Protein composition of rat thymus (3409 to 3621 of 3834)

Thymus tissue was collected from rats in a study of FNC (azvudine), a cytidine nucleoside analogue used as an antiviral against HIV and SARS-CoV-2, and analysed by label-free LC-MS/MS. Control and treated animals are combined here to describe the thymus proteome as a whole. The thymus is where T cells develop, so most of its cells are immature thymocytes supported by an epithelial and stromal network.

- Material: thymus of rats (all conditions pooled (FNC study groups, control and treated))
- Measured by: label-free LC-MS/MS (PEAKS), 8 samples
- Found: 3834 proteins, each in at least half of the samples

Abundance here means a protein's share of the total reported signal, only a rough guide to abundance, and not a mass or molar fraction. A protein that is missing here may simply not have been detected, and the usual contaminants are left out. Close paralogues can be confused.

- RGD1309362 Interferon-gamma-inducible GTPase Ifgga1 protein [Q4V797] | 5.2 ppm, found in 5 of 8
- Tut1 Speckle targeted PIP5K1A-regulated poly(A) polymerase [Q3MHT4] | 5.2 ppm, found in 7 of 8
- Cbfa2t3 CBFA2/RUNX1 partner transcriptional co-repressor 3 [A0A0G2JVC6] | 5.2 ppm
- Ddx51 DEAD (Asp-Glu-Ala-Asp) box polypeptide 51 (Predicted) isoform CRA_b [D3ZIE3] | 5.2 ppm, found in 7 of 8
- Mrpl3 39S ribosomal protein L3 mitochondrial [G3V7P3] | 5.2 ppm, found in 5 of 8
- Tm9sf4 Transmembrane 9 superfamily member 4 [Q4KLL4] | 5.1 ppm
- Q7TP32 DNA-directed RNA polymerases I and III subunit RPAC1 | 5.1 ppm, found in 5 of 8
- Taco1 Translational activator of cytochrome c oxidase 1 [D4A601] | 5.1 ppm
- Csnk1d Casein kinase I isoform delta [Q06486] | 5.1 ppm, found in 5 of 8
- Naa10 N(alpha)-acetyltransferase 10 NatA catalytic subunit [D3ZUQ2] | 5.1 ppm
- Q8CJH5 Optineurin | 5.1 ppm, found in 6 of 8
- Pdpr Pyruvate dehydrogenase phosphatase regulatory subunit [D3ZXA6] | 5.1 ppm, found in 7 of 8
- Tubgcp3 Gamma-tubulin complex component [A0A0G2JUU7] | 5.1 ppm, found in 5 of 8
- Atad3a ATPase family AAA domain-containing protein 3A [Q3KRE0] | 5 ppm, found in 7 of 8
- Vps33a Vacuolar protein sorting 33 homolog A (S. cerevisiae) [Q3KRF0] | 5 ppm
- Chd2 DNA helicase [A0A096MJY0] | 5 ppm, found in 7 of 8
- Ctps2 CTP synthase 2 [Q5U2N0] | 5 ppm, found in 5 of 8
- Rbbp6 RB-binding protein 6 ubiquitin ligase [G3V953] | 5 ppm, found in 7 of 8
- Pcnp PEST proteolytic signal-containing nuclear protein [Q7TP40] | 5 ppm
- Nbeal2 Neurobeachin-like 2 [D4A1L2] | 5 ppm, found in 7 of 8
- Dennd10 DENN domain-containing 10 [F1LNS2] | 4.9 ppm, found in 6 of 8
- Dbn1 Drebrin E [C6L8E0] | 4.9 ppm, found in 5 of 8
- Washc4 WASH complex subunit 4 [D4A7I6] | 4.9 ppm
- Sp2 Sp2 protein [B5DEH3] | 4.9 ppm
- Mpp7 MAGUK p55 subfamily member 7 [Q5U2Y3] | 4.9 ppm, found in 6 of 8
- Armh3 Armadillo-like helical domain-containing 3 [D3ZZE3] | 4.8 ppm, found in 6 of 8
- Ddx47 RNA helicase [G3V727] | 4.8 ppm, found in 6 of 8
- Rtf2 Replication termination factor 2 [Q3T1J8] | 4.8 ppm, found in 5 of 8
- Fam76b Protein FAM76B [D3Z8B9] | 4.8 ppm
- Khdc4 Brings lots of money 7 [F1LM38] | 4.8 ppm, found in 6 of 8
- Txn2 Thioredoxin, mitochondrial [P97615] | 4.8 ppm, found in 6 of 8
- Ank3 Ankyrin-3 [A0A0G2K4D0] | 4.7 ppm, found in 6 of 8
- Mef2d Myocyte-specific enhancer factor 2D [O89038] | 4.7 ppm, found in 7 of 8
- Tmem87a Transmembrane protein 87A [D4A017] | 4.7 ppm, found in 5 of 8
- Tnks1bp1 Tankyrase 1-binding protein 1 [D3ZF26] | 4.7 ppm
- LOC100911713 Protein C10 [D3ZMS0] | 4.7 ppm, found in 6 of 8
- Ube2e3 Ubiquitin-conjugating enzyme E2E 3 [F7F5A1] | 4.7 ppm, found in 6 of 8
- Stam Signal transducing adaptor molecule [B5DF55] | 4.7 ppm, found in 5 of 8
- Lrrc42 Leucine-rich repeat-containing protein 42 [Q4KM95] | 4.7 ppm, found in 7 of 8
- Vps35l VPS35 endosomal protein-sorting factor-like [Q5XI83] | 4.7 ppm, found in 6 of 8
- Hdhd2 Immediate early response 3-interacting protein 1 [Q6QI86] | 4.7 ppm, found in 5 of 8
- Mrps2 Mitochondrial ribosomal protein S2 [D3ZY44] | 4.7 ppm, found in 7 of 8
- Lyn Tyrosine-protein kinase Lyn [Q07014] | 4.6 ppm, found in 6 of 8
- Ripor1 Rho family-interacting cell polarization regulator 1 [Q4FZU8] | 4.6 ppm, found in 7 of 8
- Selenoo Selenoprotein O [A0A0G2K1N9] | 4.6 ppm, found in 5 of 8
- Tatdn1 TatD DNase domain-containing 1 [M0R6T1] | 4.6 ppm
- Pik3ca Phosphatidylinositol 4,5-bisphosphate 3-kinase catalytic subunit alpha isoform [A0A0G2K344] | 4.6 ppm, found in 5 of 8
- Itprip Inositol 1 4 5-trisphosphate receptor-interacting protein [A0A096MJ54] | 4.5 ppm, found in 5 of 8
- Trmt1l tRNA (guanine(27)-N(2))-dimethyltransferase [Q496Z9] | 4.5 ppm, found in 6 of 8
- Auh Methylglutaconyl-CoA hydratase, mitochondrial [F1LU71] | 4.5 ppm, found in 6 of 8
- Safb2 Scaffold attachment factor B2 [M0R6E6] | 4.5 ppm, found in 4 of 8
- Klc1 Kinesin light chain [A0A140TAB3] | 4.5 ppm, found in 6 of 8
- Prdm2 PR domain zinc finger protein 2 [Q63755] | 4.5 ppm
- Ubr1 E3 ubiquitin-protein ligase [D5MTG9] | 4.5 ppm, found in 5 of 8
- As3mt Arsenic (+3 oxidation state) methyltransferase isoform CRA_a [G3V8P2] | 4.5 ppm, found in 7 of 8
- Zfand6 AN1-type zinc finger protein 6 [Q6DGF4] | 4.5 ppm
- Wdr37 WD repeat domain 37 [D3ZQ02] | 4.4 ppm, found in 7 of 8
- Kdm1b Amine oxidase flavin containing 1 (Predicted) [D3ZP89] | 4.4 ppm
- Ttpal Alpha tocopherol transfer protein-like [D3ZGM8] | 4.4 ppm
- Nemf NFACT-R_1 domain-containing protein [A0A0G2K9F2] | 4.4 ppm, found in 7 of 8
- Stag2 Stromal antigen 2 [D3ZXT2] | 4.4 ppm, found in 5 of 8
- Nab2 Ngfi-A binding protein 2 isoform CRA_a [D4A4F4] | 4.4 ppm, found in 5 of 8
- Mrpl19 Mitochondrial ribosomal protein L19 [D4A4A9] | 4.4 ppm, found in 5 of 8
- Col6a2 Collagen type VI alpha 2 chain [F1LNH3] | 4.4 ppm, found in 5 of 8
- Uck1 Uridine-cytidine kinase [B5DF24] | 4.4 ppm, found in 5 of 8
- Cd47 Leukocyte surface antigen CD47 [P97829] | 4.4 ppm, found in 4 of 8
- Hltf Helicase-like transcription factor [D3ZMQ9] | 4.4 ppm, found in 7 of 8
- Bysl Bystin [Q80WL2] | 4.4 ppm, found in 6 of 8
- Erc1 ELKS/Rab6-interacting/CAST family member 1 [F1LPE9] | 4.4 ppm, found in 5 of 8
- Map4 Microtubule-associated protein [A0A0G2JW88] | 4.3 ppm, found in 5 of 8
- Etl4 Enhancer trap locus 4 [M0R5H1] | 4.3 ppm
- Asph Aspartate-beta-hydroxylase [A0A096MKE0] | 4.3 ppm, found in 5 of 8
- Bcam Basal cell adhesion molecule [Q9ESS6] | 4.3 ppm, found in 7 of 8
- LOC100911837 Protein HIRA [M0R756] | 4.3 ppm, found in 4 of 8
- Aptx Aprataxin [Q8K4H4] | 4.3 ppm, found in 6 of 8
- Ceacam4 C-CAM4 [Q78E86] | 4.3 ppm, found in 5 of 8
- Nup188 Nucleoporin 188 [F1LRC6] | 4.3 ppm
- Ascc3 Activating signal cointegrator 1 complex subunit 3 [F1LPQ2] | 4.3 ppm, found in 5 of 8
- Cnot9 CCR4-NOT transcription complex subunit 9 [Q5PQL2] | 4.3 ppm, found in 4 of 8
- Exog Endonuclease G-like 1 (Predicted) isoform CRA_d [D3ZTW9] | 4.3 ppm
- Cdh13 Cadherin-13 [Q8R490] | 4.3 ppm, found in 5 of 8
- Acad11 Acyl-CoA dehydrogenase family member 11 [B3DMA2] | 4.2 ppm, found in 6 of 8
- Fcgbp Fc fragment of IgG-binding protein [D3ZJF8] | 4.2 ppm, found in 7 of 8
- Pot1 Protection of telomeres protein 1 [Q5U2W8] | 4.2 ppm, found in 5 of 8
- AABR07065782.1 Ig-like domain-containing protein [F1LWD0] | 4.2 ppm, found in 4 of 8
- Tle5 TLE family member 5 [P63003] | 4.2 ppm, found in 4 of 8
- Med12 Mediator complex subunit 12 [A0A0G2K4W3] | 4.2 ppm
- Cd247 T-cell receptor T3 zeta chain [M0R576] | 4.1 ppm, found in 6 of 8
- Cstf3 Cleavage stimulation factor subunit 3 [F1M4W7] | 4.1 ppm, found in 6 of 8
- Igtp Ac2-233 [Q7TPJ1] | 4.1 ppm, found in 5 of 8
- Ago1 Argonaute RISC component 1 [D4AC38] | 4.1 ppm, found in 6 of 8
- Taf9b Transcription initiation factor TFIID subunit 9B [A0A0G2JV70] | 4.1 ppm, found in 6 of 8
- Zfx Zinc finger protein X-linked [A0A096MKH8] | 4.1 ppm, found in 7 of 8
- Tbc1d1 TBC1 domain family member 1 [D4AC16] | 4.1 ppm, found in 6 of 8
- Kntc1 Kinetochore associated 1 (Predicted) [D3ZVJ3] | 4.1 ppm, found in 5 of 8
- Rsbn1l Round spermatid basic protein 1-like [D3ZZH7] | 4.1 ppm, found in 6 of 8
- Atad2b ATPase family AAA domain-containing 2B [A0A0G2JX30] | 4.1 ppm, found in 5 of 8
- Igh-6 Igh-6 protein [Q569B3] | 4.1 ppm, found in 6 of 8
- Polr2m DNA-directed RNA polymerase II subunit GRINL1A [H8Y6S5] | 4.1 ppm, found in 6 of 8
- Armc6 Armadillo repeat containing 6 [B2RYL4] | 4.1 ppm, found in 4 of 8
- Pum3 Pumilio homolog 3 [Q562C7] | 4 ppm
- Mrps24 Mitochondrial ribosomal protein S24 [A0A0G2K9G3] | 4 ppm, found in 6 of 8
- Dcakd Dephospho-CoA kinase domain-containing protein [Q6AY55] | 4 ppm, found in 4 of 8
- Naa30 N(alpha)-acetyltransferase 30 NatC catalytic subunit [D3ZWS6] | 4 ppm, found in 6 of 8
- Drosha Drosha ribonuclease III [E9PTR3] | 4 ppm, found in 6 of 8
- Stub1 E3 ubiquitin-protein ligase CHIP [A6HD62] | 4 ppm, found in 4 of 8
- Isoc2 Isochorismatase domain-containing protein 2 [Q5U3Z3] | 4 ppm, found in 5 of 8
- Rsbn1 Round spermatid basic protein 1 [D4A1U7] | 4 ppm, found in 7 of 8
- Chuk I-kappa-B kinase [B5DF32] | 4 ppm, found in 7 of 8
- Gclc Glutamate--cysteine ligase catalytic subunit [P19468] | 4 ppm, found in 5 of 8
- Mrps16 Mitochondrial ribosomal protein S16 [D4A7X1] | 4 ppm, found in 5 of 8
- Mrpl46 Large ribosomal subunit protein mL46 [Q5RK00] | 4 ppm, found in 6 of 8
- Cwc22 CWC22 spliceosome-associated protein homolog [F1LY38] | 3.9 ppm
- Epdr1 Mammalian ependymin-related protein 1 [Q5XII0] | 3.9 ppm, found in 6 of 8
- Dop1b DOP1 leucine zipper-like protein B [A0A0G2JXD9] | 3.9 ppm, found in 7 of 8
- Ppp6r2 Protein phosphatase 6 regulatory subunit 2 [A0A0G2JV49] | 3.9 ppm
- Zfp362 Similar to Cas-associated zinc finger protein (Predicted) isoform CRA_b [D4A633] | 3.9 ppm, found in 6 of 8
- Nkrfl NFKB repressing factor-like [A0A0G2JTH1] | 3.9 ppm, found in 6 of 8
- Arfip1 ADP-ribosylation factor interacting protein 1 isoform CRA_b [A0A0G2JYA2] | 3.9 ppm
- Fli1 Fli-1 proto-oncogene ETS transcription factor [Q4Z8P1] | 3.9 ppm, found in 6 of 8
- Cbll1 RING-type E3 ubiquitin transferase [D3ZS02] | 3.8 ppm, found in 6 of 8
- Zfp428 Zinc finger protein 428 [D4A7Q6] | 3.8 ppm
- Nmd3 60S ribosomal export protein NMD3 [F7ERL4] | 3.8 ppm
- Cog7 Conserved oligomeric Golgi complex subunit 7 [Q3T1G7] | 3.8 ppm, found in 4 of 8
- Akt1 RAC-alpha serine/threonine-protein kinase [P47196] | 3.8 ppm, found in 6 of 8
- Nuf2 Kinetochore protein Nuf2 [Q6AYL9] | 3.8 ppm
- Lamtor2 Late endosomal/lysosomal adaptor MAPK and MTOR activator 2 [D4A465] | 3.8 ppm, found in 4 of 8
- Camk2g Calcium/calmodulin-dependent protein kinase type II subunit gamma [P11730] | 3.7 ppm, found in 7 of 8
- Rnasel 2' 5'-oligoisoadenylate synthetase-dependent ribonuclease L [Q80WM6] | 3.7 ppm, found in 6 of 8
- Smyd5 SET and MYND domain containing 5 (Predicted) [D3ZII8] | 3.7 ppm, found in 7 of 8
- UGT1 UDP-glucuronosyltransferase [P97886] | 3.7 ppm, found in 6 of 8
- Psmd10 26S proteasome non-ATPase regulatory subunit 10 [A0A0G2JZI5] | 3.7 ppm, found in 5 of 8
- Sap130 Sin3A-associated protein 130 [D3ZLP9] | 3.7 ppm, found in 5 of 8
- Znf740 Zinc finger protein 740 [D4A538] | 3.7 ppm, found in 5 of 8
- Uap1l1 UDP-N-acetylglucosamine pyrophosphorylase 1-like 1 [B5DEH4] | 3.7 ppm, found in 6 of 8
- Vamp7 Vesicle-associated membrane protein 7 [Q9JHW5] | 3.7 ppm, found in 6 of 8
- Phf11 PHD finger protein 11 [M0RB46] | 3.7 ppm, found in 5 of 8
- Gmeb2 Glucocorticoid modulatory element-binding protein 2 [D3ZPD9] | 3.7 ppm, found in 4 of 8
- Atxn2 Ataxin 2 [F1M049] | 3.7 ppm, found in 4 of 8
- Marcksl1 MARCKS-related protein [Q9EPH2] | 3.7 ppm, found in 6 of 8
- Rsl1d1l1 Ribosomal L1 domain-containing protein 1-like [A0A0G2JY68] | 3.7 ppm, found in 6 of 8
- Serpind1 Heparin cofactor 2 [Q64268] | 3.7 ppm, found in 7 of 8
- Setdb1 SET domain bifurcated histone lysine methyltransferase 1 [D4A081] | 3.7 ppm, found in 6 of 8
- Xpnpep3 Xaa-Pro aminopeptidase 3 [B5DEQ3] | 3.7 ppm, found in 6 of 8
- Tmem254 Transmembrane protein 254 [Q5U220] | 3.6 ppm, found in 5 of 8
- Aoc1 Diamine oxidase [copper-containing] [P36633] | 3.6 ppm, found in 7 of 8
- Gba2 Non-lysosomal glucosylceramidase [D4A6U0] | 3.6 ppm, found in 6 of 8
- Acsf3 Acyl-CoA synthetase family member 3 [D3ZUX7] | 3.6 ppm, found in 6 of 8
- Rabgap1 G protein-coupled receptor 21 (Predicted) isoform CRA_a [D3ZX42] | 3.6 ppm, found in 6 of 8
- Gtf2e1 Transcription initiation factor IIE subunit alpha [G3V992] | 3.6 ppm
- Trappc9 Trafficking protein particle complex subunit 9 [E9PU02] | 3.6 ppm
- Wdr7 WD repeat-containing protein 7 [Q9ERH3] | 3.6 ppm, found in 5 of 8
- Cfl2 Cofilin 2 [M0RC65] | 3.5 ppm, found in 4 of 8
- Lgalsl Galectin [B4F7A3] | 3.5 ppm, found in 6 of 8
- Chmp3 Charged multivesicular body protein 3 [Q8CGS4] | 3.5 ppm, found in 6 of 8
- Fcho1 FCH and mu domain-containing endocytic adaptor 1 [D3ZIM5] | 3.5 ppm, found in 6 of 8
- Cdca5 Cell division cycle-associated 5 [M0R5F5] | 3.5 ppm, found in 7 of 8
- Kcmf1 E3 ubiquitin-protein ligase KCMF1 [B2RZ97] | 3.4 ppm, found in 4 of 8
- Epm2aip1 EPM2A-interacting protein 1 [F1M471] | 3.4 ppm, found in 4 of 8
- Ptges2 Microsomal prostaglandin E synthase 2 [D4AE56] | 3.4 ppm, found in 4 of 8
- Ghitm Growth hormone-inducible transmembrane protein [Q5XIA8] | 3.4 ppm, found in 5 of 8
- Lgals9 Galectin [Q6P7Q6] | 3.4 ppm, found in 7 of 8
- Pla2g4c Phospholipase A2 group IVC [F1LMQ4] | 3.4 ppm, found in 6 of 8
- Fbxo11 F-box only protein 11 [Q7TSL3] | 3.4 ppm
- Ikbkb Inhibitor of nuclear factor kappa-B kinase subunit beta [Q9QY78] | 3.4 ppm, found in 4 of 8
- Maea E3 ubiquitin-protein transferase MAEA [Q5RKJ1] | 3.4 ppm, found in 6 of 8
- Rabgap1l RAB GTPase-activating protein 1-like [D3ZKH6] | 3.3 ppm, found in 7 of 8
- Adh1 Alcohol dehydrogenase 1 [P06757] | 3.3 ppm, found in 5 of 8
- Nanp N-acylneuraminate-9-phosphatase [Q5M969] | 3.3 ppm, found in 5 of 8
- Nfrkb Nuclear factor related to kappa B binding protein (Predicted) [D4A421] | 3.3 ppm, found in 7 of 8
- Isy1 Pre-mRNA-splicing factor ISY1 homolog [Q6AYB3] | 3.3 ppm, found in 4 of 8
- Dhrs13 Dehydrogenase/reductase 13 [D3ZBC7] | 3.3 ppm, found in 5 of 8
- Igf2bp3 Insulin-like growth factor 2 mRNA-binding protein 3 [A0A0G2K0Y2] | 3.3 ppm
- Vps37a Similar to DNA segment Chr 8 ERATO Doi 531 expressed isoform CRA_c [Q4V794] | 3.3 ppm, found in 6 of 8
- Clip1 CAP-Gly domain-containing linker protein 1 [A0A0G2K681] | 3.3 ppm, found in 7 of 8
- Plxnb2 Plexin B2 [D3ZQ57] | 3.3 ppm, found in 6 of 8
- Uimc1 BRCA1-A complex subunit RAP80 [Q5PQK4] | 3.3 ppm, found in 6 of 8
- Eef1akmt1 EEF1A lysine methyltransferase 1 [B5DEG5] | 3.2 ppm, found in 4 of 8
- Taf7 TATA-box binding protein associated factor 7 [B0BN78] | 3.2 ppm, found in 4 of 8
- Acap2 Arf-GAP with coiled-coil, ANK repeat and PH domain-containing protein 2 [Q5FVC7] | 3.2 ppm, found in 7 of 8
- Stx11 Syntaxin 11 [A0A0G2K516] | 3.2 ppm, found in 4 of 8
- Med20 Mediator of RNA polymerase II transcription subunit 20 [Q5XIE9] | 3.2 ppm, found in 4 of 8
- Med31 Mediator of RNA polymerase II transcription subunit 31 [D4A7J4] | 3.2 ppm
- Exoc2 Exocyst complex component 2 [F1LMB9] | 3.2 ppm, found in 7 of 8
- Scaf1 Splicing factor, arginine/serine-rich 19 [Q63624] | 3.2 ppm, found in 4 of 8
- Tapbpl TAP binding protein-like (Predicted) [D4A6L1] | 3.2 ppm, found in 5 of 8
- Cip2a Cellular inhibitor of PP2A [D3ZF50] | 3.2 ppm, found in 4 of 8
- Dcaf13 DDB1- and CUL4-associated factor 13 [F1M7P1] | 3.1 ppm, found in 5 of 8
- Haus5 HAUS augmin-like complex subunit 5 [D4AB06] | 3.1 ppm, found in 4 of 8
- Hacd3 Very-long-chain (3R)-3-hydroxyacyl-CoA dehydratase [D4ABI7] | 3.1 ppm, found in 5 of 8
- H1-4 Histone H1.4 [P15865] | 3.1 ppm, found in 6 of 8
- Zc3h13 Zinc finger CCCH type-containing 13 [E9PSN4] | 3.1 ppm, found in 6 of 8
- Basp1 Brain acid soluble protein 1 [A0A0G2K1L8] | 3.1 ppm, found in 7 of 8
- Wdr92 RCG23253 isoform CRA_a [B1WC85] | 3.1 ppm, found in 5 of 8
- Gtf2h2 General transcription factor IIH subunit 2 [A0JN27] | 3.1 ppm, found in 4 of 8
- Terf1 Telomeric repeat-binding factor [Q5EB98] | 3 ppm, found in 4 of 8
- Gaa Lysosomal alpha-glucosidase [Q6P7A9] | 3 ppm, found in 6 of 8
- Pdk3 Protein-serine/threonine kinase [B5DFI9] | 3 ppm, found in 4 of 8
- Trmt10c tRNA methyltransferase 10 homolog C [Q5U2R4] | 3 ppm, found in 6 of 8
- Polr1a DNA-directed RNA polymerase subunit [G3V7B7] | 3 ppm, found in 7 of 8
- Pex19 Peroxin-19 [A0A0G2JY69] | 3 ppm, found in 6 of 8
- F1M2M6 NTF2 domain-containing protein | 3 ppm, found in 4 of 8
- Scaf4 SR-related and CTD-associated factor 4 [Q63627] | 3 ppm, found in 5 of 8
- Amdhd2 N-acetylglucosamine-6-phosphate deacetylase [Q5BJY6] | 3 ppm, found in 6 of 8
- Rab3gap1 Rab3 GTPase-activating protein catalytic subunit [F1LP59] | 2.9 ppm, found in 6 of 8
- Baiap2l1 BAR/IMD domain-containing adapter protein 2-like 1 [Q3KR97] | 2.9 ppm, found in 5 of 8
- Olfml3 Olfactomedin-like protein 3 [B0BNI5] | 2.9 ppm, found in 5 of 8
- Ankhd1 Ankyrin repeat and KH domain-containing 1 [E9PTK9] | 2.9 ppm, found in 5 of 8
- Atp6v0a1 V-type proton ATPase subunit a [Q2I6B2] | 2.9 ppm, found in 5 of 8
- Foxp4 Forkhead box P4 [A0A0G2JXI7] | 2.9 ppm, found in 5 of 8
- Arse Arylsulfatase E [Q32KK0] | 2.9 ppm, found in 4 of 8
- Bms1 BMS1 ribosome biogenesis factor [A0A096MJ94] | 2.9 ppm, found in 7 of 8
- Med24 Mediator of RNA polymerase II transcription subunit 24 [Q4V8B3] | 2.8 ppm, found in 4 of 8